## Danio rerio atp6v1ba Vacuolar proton pump subunit B

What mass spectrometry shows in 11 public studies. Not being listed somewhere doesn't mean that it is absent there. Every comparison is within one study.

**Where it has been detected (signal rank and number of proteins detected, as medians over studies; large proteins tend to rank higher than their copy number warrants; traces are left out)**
  larva — rank 270 of 6000 (1 study)
  liver — rank 390 of 5200 (1 study)
  eye — rank 220 of 1700 (2 studies)
  sperm — rank 410 of 4700 (1 study)
  PAC2 cells — rank 760 of 6400 (1 study)
  tectum and habenula — rank 290 of 720 (1 study)
  telencephalon — rank 330 of 700 (1 study)
  larval trunk — rank 1100 of 5700 (1 study)
  atrium — rank 1200 of 5300 (1 study)
  embryo — rank 760 of 1500 (1 study)
  ventricle — rank 1500 of 5000 (1 study)
  endothelial cells — rank 1200 of 2000 (1 study)

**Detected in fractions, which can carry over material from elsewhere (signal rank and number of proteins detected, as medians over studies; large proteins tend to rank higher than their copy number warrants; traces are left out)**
  retina photoreceptors, outer segments — rank 88 of 1000 (1 study)